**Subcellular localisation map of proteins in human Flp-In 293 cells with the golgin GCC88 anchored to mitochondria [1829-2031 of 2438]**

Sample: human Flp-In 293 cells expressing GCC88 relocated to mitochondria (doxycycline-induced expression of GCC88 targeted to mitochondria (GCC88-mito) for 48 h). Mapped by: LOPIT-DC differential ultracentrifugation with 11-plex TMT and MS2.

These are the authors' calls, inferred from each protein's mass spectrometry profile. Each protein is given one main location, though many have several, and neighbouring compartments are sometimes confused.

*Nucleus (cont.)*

| gene name | protein id | protein | note |
| --- | --- | --- | --- |
| NIFK | Q9BYG3 | MKI67 FHA domain-interacting nucleolar phosphoprotein |  |
| NIP7 | Q9Y221 | 60S ribosome subunit biogenesis protein NIP7 homolog |  |
| NKAP | Q8N5F7 | NF-kappa-B-activating protein |  |
| NKAPD1 | Q6ZUT1 | Uncharacterized protein NKAPD1 |  |
| NKRF | O15226 | NF-kappa-B-repressing factor |  |
| NKTR | P30414 | NK-tumor recognition protein | annotated in UniProt as cell membrane |
| NLE1 | Q9NVX2 | Notchless protein homolog 1 |  |
| NMNAT1 | Q9HAN9 | Nicotinamide/nicotinic acid mononucleotide adenylyltransferase 1 |  |
| NOC2L | Q9Y3T9 | Nucleolar complex protein 2 homolog |  |
| NOC3L | Q8WTT2 | Nucleolar complex protein 3 homolog |  |
| NOC4L | Q9BVI4 | Nucleolar complex protein 4 homolog |  |
| NOL10 | Q9BSC4 | Nucleolar protein 10 |  |
| NOL11 | Q9H8H0 | Nucleolar protein 11 |  |
| NOL6 | Q9H6R4 | Nucleolar protein 6 |  |
| NOL7 | Q9UMY1 | U3 small nucleolar RNA-associated protein NOL7 |  |
| NOL8 | Q76FK4 | Nucleolar protein 8 |  |
| NOL9 | Q5SY16 | Polynucleotide 5'-hydroxyl-kinase NOL9 |  |
| NOM1 | Q5C9Z4 | Nucleolar MIF4G domain-containing protein 1 |  |
| NOP14 | P78316 | Nucleolar protein 14 |  |
| NOP16 | Q9Y3C1 | Nucleolar protein 16 |  |
| NOP53 | Q9NZM5 | Ribosome biogenesis protein NOP53 |  |
| NOP56 | O00567 | Nucleolar protein 56 |  |
| NOP58 | Q9Y2X3 | Nucleolar protein 58 |  |
| NOP9 | Q86U38 | Nucleolar protein 9 |  |
| NOSIP | Q9Y314 | Nitric oxide synthase-interacting protein |  |
| NPHP3 | Q7Z494 | Nephrocystin-3 | annotated in UniProt as cell projection and cilium |
| NRDE2 | Q9H7Z3 | Nuclear exosome regulator NRDE2 |  |
| NSA2 | O95478 | Ribosome biogenesis protein NSA2 homolog |  |
| NSL1 | Q96IY1 | Kinetochore-associated protein NSL1 homolog |  |
| NSMCE2 | Q96MF7 | E3 SUMO-protein ligase NSE2 |  |
| NSUN5 | Q96P11 | 28S rRNA (cytosine-C(5))-methyltransferase |  |
| NTHL1 | P78549 | Endonuclease III-like protein 1 |  |
| NUDT16 | Q96DE0 | U8 snoRNA-decapping enzyme |  |
| NUDT16L1 | Q9BRJ7 | Tudor-interacting repair regulator protein |  |
| NUF2 | Q9BZD4 | Kinetochore protein Nuf2 |  |
| NUFIP1 | Q9UHK0 | FMR1-interacting protein NUFIP1 |  |
| NUP188 | Q5SRE5 | Nucleoporin NUP188 |  |
| NUP214 | P35658 | Nuclear pore complex protein Nup214 |  |
| NUP42 | O15504 | Nucleoporin NUP42 |  |
| NVL | O15381 | Nuclear valosin-containing protein-like |  |
| NXF1 | Q9UBU9 | Nuclear RNA export factor 1 |  |
| NXT1 | Q9UKK6 | NTF2-related export protein 1 |  |
| NYNRIN | Q9P2P1 | Protein NYNRIN | annotated in UniProt as membrane |
| OGT | O15294 | UDP-N-acetylglucosamine--peptide N-acetylglucosaminyltransferase 110 kDa subunit |  |
| ORC4 | O43929 | Origin recognition complex subunit 4 |  |
| PABPN1 | Q86U42 | Polyadenylate-binding protein 2 |  |
| PAK1IP1 | Q9NWT1 | p21-activated protein kinase-interacting protein 1 |  |
| PARG | Q86W56 | Poly(ADP-ribose) glycohydrolase |  |
| PARN | O95453 | Poly(A)-specific ribonuclease PARN |  |
| PARP12 | Q9H0J9 | Protein mono-ADP-ribosyltransferase PARP12 |  |
| PATL1 | Q86TB9 | Protein PAT1 homolog 1 |  |
| PAXBP1 | Q9Y5B6 | PAX3- and PAX7-binding protein 1 |  |
| PAXIP1 | Q6ZW49 | PAX-interacting protein 1 |  |
| PCF11 | O94913 | Pre-mRNA cleavage complex 2 protein Pcf11 |  |
| PCGF3 | Q3KNV8 | Polycomb group RING finger protein 3 |  |
| PCGF5 | Q86SE9 | Polycomb group RING finger protein 5 |  |
| PCID2 | Q5JVF3 | PCI domain-containing protein 2 |  |
| PCIF1 | Q9H4Z3 | mRNA (2'-O-methyladenosine-N(6)-)-methyltransferase |  |
| PCNP | Q8WW12 | PEST proteolytic signal-containing nuclear protein |  |
| PDCD11 | Q14690 | Protein RRP5 homolog |  |
| PDCD7 | Q8N8D1 | Programmed cell death protein 7 |  |
| PDS5A | Q29RF7 | Sister chromatid cohesion protein PDS5 homolog A |  |
| PELP1 | Q8IZL8 | Proline-, glutamic acid- and leucine-rich protein 1 |  |
| PES1 | O00541 | Pescadillo homolog |  |
| PFKFB3 | Q16875 | 6-phosphofructo-2-kinase/fructose-2,6-bisphosphatase 3 |  |
| PHF10 | Q8WUB8 | PHD finger protein 10 |  |
| PHF23 | Q9BUL5 | PHD finger protein 23 |  |
| PHF5A | Q7RTV0 | PHD finger-like domain-containing protein 5A |  |
| PHF6 | Q8IWS0 | PHD finger protein 6 |  |
| PHF8 | Q9UPP1 | Histone lysine demethylase PHF8 |  |
| PHRF1 | Q9P1Y6 | PHD and RING finger domain-containing protein 1 |  |
| PIN1 | Q13526 | Peptidyl-prolyl cis-trans isomerase NIMA-interacting 1 |  |
| PINX1 | Q96BK5 | PIN2/TERF1-interacting telomerase inhibitor 1 |  |
| PLK1 | P53350 | Serine/threonine-protein kinase PLK1 |  |
| PLRG1 | O43660 | Pleiotropic regulator 1 |  |
| PMS1 | P54277 | PMS1 protein homolog 1 |  |
| PNN | Q9H307 | Pinin |  |
| POLB | P06746 | DNA polymerase beta |  |
| POLR1A | O95602 | DNA-directed RNA polymerase I subunit RPA1 |  |
| POLR1B | Q9H9Y6 | DNA-directed RNA polymerase I subunit RPA2 |  |
| POLR1E | Q9GZS1 | DNA-directed RNA polymerase I subunit RPA49 |  |
| POLR1G | O15446 | DNA-directed RNA polymerase I subunit RPA34 |  |
| POLR2L | P62875 | DNA-directed RNA polymerases I, II, and III subunit RPABC5 |  |
| PPAN | Q9NQ55 | Suppressor of SWI4 1 homolog |  |
| PPHLN1 | Q8NEY8 | Periphilin-1 |  |
| PPIE | Q9UNP9 | Peptidyl-prolyl cis-trans isomerase E |  |
| PPIG | Q13427 | Peptidyl-prolyl cis-trans isomerase G |  |
| PPIH | O43447 | Peptidyl-prolyl cis-trans isomerase H |  |
| PPIL1 | Q9Y3C6 | Peptidyl-prolyl cis-trans isomerase-like 1 |  |
| PPIL2 | Q13356 | RING-type E3 ubiquitin-protein ligase PPIL2 |  |
| PPIL3 | Q9H2H8 | Peptidyl-prolyl cis-trans isomerase-like 3 |  |
| PPIP5K2 | O43314 | Inositol hexakisphosphate and diphosphoinositol-pentakisphosphate kinase 2 | annotated in UniProt as cytoplasm and cytosol |
| PPP1R10 | Q96QC0 | Serine/threonine-protein phosphatase 1 regulatory subunit 10 |  |
| PPP1R8 | Q12972 | Nuclear inhibitor of protein phosphatase 1 |  |
| PPWD1 | Q96BP3 | Peptidylprolyl isomerase domain and WD repeat-containing protein 1 |  |
| PQBP1 | O60828 | Polyglutamine-binding protein 1 |  |
| PRC1 | O43663 | Protein regulator of cytokinesis 1 |  |
| PRCC | Q92733 | Proline-rich protein PRCC |  |
| PRKRIP1 | Q9H875 | PRKR-interacting protein 1 |  |
| PRP4K | Q13523 | Serine/threonine-protein kinase PRP4 homolog |  |
| PRPF18 | Q99633 | Pre-mRNA-splicing factor 18 |  |
| PRPF3 | O43395 | U4/U6 small nuclear ribonucleoprotein Prp3 |  |
| PRPF4 | O43172 | U4/U6 small nuclear ribonucleoprotein Prp4 |  |
| PRR14L | Q5THK1 | Protein PRR14L |  |
| PRR3 | P79522 | Proline-rich protein 3 |  |
| PTBP2 | Q9UKA9 | Polypyrimidine tract-binding protein 2 |  |
| PUM3 | Q15397 | Pumilio homolog 3 |  |
| PWP1 | Q13610 | Periodic tryptophan protein 1 homolog |  |
| PWP2 | Q15269 | Periodic tryptophan protein 2 homolog |  |
| QKI | Q96PU8 | KH domain-containing RNA-binding protein QKI |  |
| RACGAP1 | Q9H0H5 | Rac GTPase-activating protein 1 |  |
| RAD18 | Q9NS91 | E3 ubiquitin-protein ligase RAD18 |  |
| RAD50 | Q92878 | DNA repair protein RAD50 |  |
| RADX | Q6NSI4 | RPA-related protein RADX |  |
| RAE1 | P78406 | mRNA export factor RAE1 |  |
| RB1 | P06400 | Retinoblastoma-associated protein |  |
| RBBP5 | Q15291 | Retinoblastoma-binding protein 5 |  |
| RBBP6 | Q7Z6E9 | E3 ubiquitin-protein ligase RBBP6 |  |
| RBFOX2 | O43251 | RNA binding protein fox-1 homolog 2 |  |
| RBM12B | Q8IXT5 | RNA-binding protein 12B |  |
| RBM15 | Q96T37 | RNA-binding protein 15 |  |
| RBM15B | Q8NDT2 | Putative RNA-binding protein 15B |  |
| RBM19 | Q9Y4C8 | Probable RNA-binding protein 19 |  |
| RBM20 | Q5T481 | RNA-binding protein 20 |  |
| RBM22 | Q9NW64 | Pre-mRNA-splicing factor RBM22 |  |
| RBM26 | Q5T8P6 | RNA-binding protein 26 |  |
| RBM27 | Q9P2N5 | RNA-binding protein 27 |  |
| RBM28 | Q9NW13 | RNA-binding protein 28 |  |
| RBM33 | Q96EV2 | RNA-binding protein 33 |  |
| RBM34 | P42696 | RNA-binding protein 34 |  |
| RBM4 | Q9BWF3 | RNA-binding protein 4 |  |
| RBM45 | Q8IUH3 | RNA-binding protein 45 |  |
| RBM4B | Q9BQ04 | RNA-binding protein 4B |  |
| RBM6 | P78332 | RNA-binding protein 6 |  |
| RBM7 | Q9Y580 | RNA-binding protein 7 |  |
| RCL1 | Q9Y2P8 | RNA 3'-terminal phosphate cyclase-like protein |  |
| RCOR1 | Q9UKL0 | REST corepressor 1 |  |
| RCOR3 | Q9P2K3 | REST corepressor 3 |  |
| RECQL | P46063 | ATP-dependent DNA helicase Q1 |  |
| RECQL5 | O94762 | ATP-dependent DNA helicase Q5 |  |
| REXO1 | Q8N1G1 | RNA exonuclease 1 homolog |  |
| REXO4 | Q9GZR2 | RNA exonuclease 4 |  |
| RFC3 | P40938 | Replication factor C subunit 3 |  |
| RFC4 | P35249 | Replication factor C subunit 4 |  |
| RFC5 | P40937 | Replication factor C subunit 5 |  |
| RFXAP | O00287 | Regulatory factor X-associated protein |  |
| RIOX2 | Q8IUF8 | Ribosomal oxygenase 2 |  |
| RLIM | Q9NVW2 | E3 ubiquitin-protein ligase RLIM |  |
| RNASEL | Q05823 | 2-5A-dependent ribonuclease | annotated in UniProt as cytoplasm and mitochondrion |
| RNF113A | O15541 | E3 ubiquitin-protein ligase RNF113A |  |
| RNF20 | Q5VTR2 | E3 ubiquitin-protein ligase BRE1A |  |
| RNF25 | Q96BH1 | E3 ubiquitin-protein ligase RNF25 | annotated in UniProt as cytoplasm |
| RNF40 | O75150 | E3 ubiquitin-protein ligase BRE1B |  |
| RNGTT | O60942 | mRNA-capping enzyme |  |
| RNPC3 | Q96LT9 | RNA-binding region-containing protein 3 |  |
| RPF1 | Q9H9Y2 | Ribosome production factor 1 |  |
| RPF2 | Q9H7B2 | Ribosome production factor 2 homolog |  |
| RPL7L1 | Q6DKI1 | Ribosomal protein uL30-like |  |
| RPP30 | P78346 | Ribonuclease P protein subunit p30 |  |
| RPRD1A | Q96P16 | Regulation of nuclear pre-mRNA domain-containing protein 1A |  |
| RPRD1B | Q9NQG5 | Regulation of nuclear pre-mRNA domain-containing protein 1B |  |
| RPRD2 | Q5VT52 | Regulation of nuclear pre-mRNA domain-containing protein 2 |  |
| RPS19BP1 | Q86WX3 | Active regulator of SIRT1 |  |
| RPS6KB2 | Q9UBS0 | Ribosomal protein S6 kinase beta-2 |  |
| RRP1 | P56182 | Ribosomal RNA processing protein 1 homolog A |  |
| RRP12 | Q5JTH9 | RRP12-like protein |  |
| RRP15 | Q9Y3B9 | RRP15-like protein |  |
| RRP1B | Q14684 | Ribosomal RNA processing protein 1 homolog B |  |
| RRP7A | Q9Y3A4 | Ribosomal RNA-processing protein 7 homolog A |  |
| RRP8 | O43159 | Ribosomal RNA-processing protein 8 |  |
| RRP9 | O43818 | U3 small nucleolar RNA-interacting protein 2 |  |
| RRS1 | Q15050 | Ribosome biogenesis regulatory protein homolog |  |
| RSBN1 | Q5VWQ0 | Lysine-specific demethylase 9 |  |
| RSBN1L | Q6PCB5 | Lysine-specific demethylase RSBN1L |  |
| RSL24D1 | Q9UHA3 | Probable ribosome biogenesis protein RLP24 |  |
| RSRC1 | Q96IZ7 | Serine/Arginine-related protein 53 |  |
| RTF2 | Q9BY42 | Replication termination factor 2 |  |
| RUFY3 | Q7L099 | Protein RUFY3 | annotated in UniProt as cytoplasm and endomembrane system |
| SAMD11 | Q96NU1 | Sterile alpha motif domain-containing protein 11 |  |
| SBDS | Q9Y3A5 | Ribosome maturation protein SBDS |  |
| SBNO1 | A3KN83 | Protein strawberry notch homolog 1 |  |
| SCAF1 | Q9H7N4 | Splicing factor, arginine/serine-rich 19 |  |
| SCAF11 | Q99590 | Protein SCAF11 |  |
| SCAF4 | O95104 | SR-related and CTD-associated factor 4 |  |
| SCAF8 | Q9UPN6 | SR-related and CTD-associated factor 8 |  |
| SDAD1 | Q9NVU7 | Protein SDA1 homolog |  |
| SDE2 | Q6IQ49 | Splicing regulator SDE2 |  |
| SEH1L | Q96EE3 | Nucleoporin SEH1 |  |
| SENP1 | Q9P0U3 | Sentrin-specific protease 1 |  |
| SENP3 | Q9H4L4 | Sentrin-specific protease 3 |  |
| SENP6 | Q9GZR1 | Sentrin-specific protease 6 |  |
| SETD1A | O15047 | Histone-lysine N-methyltransferase SETD1A |  |
| SETD2 | Q9BYW2 | Histone-lysine N-methyltransferase SETD2 |  |
| SETX | Q7Z333 | Probable helicase senataxin |  |
| SF3B6 | Q9Y3B4 | Splicing factor 3B subunit 6 |  |
| SFSWAP | Q12872 | Splicing factor, suppressor of white-apricot homolog |  |
| SH3PXD2B | A1X283 | SH3 and PX domain-containing protein 2B | annotated in UniProt as cytoplasm and cell projection |
| SIMC1 | Q8NDZ2 | SUMO-interacting motif-containing protein 1 |  |
| SINHCAF | Q9NP50 | SIN3-HDAC complex-associated factor |  |
| SKA1 | Q96BD8 | SKA complex subunit 1 |  |
| SKA2 | Q8WVK7 | Spindle and kinetochore-associated protein 2 |  |
| SKA3 | Q8IX90 | Spindle and kinetochore-associated protein 3 |  |
| SLFN11 | Q7Z7L1 | Schlafen family member 11 |  |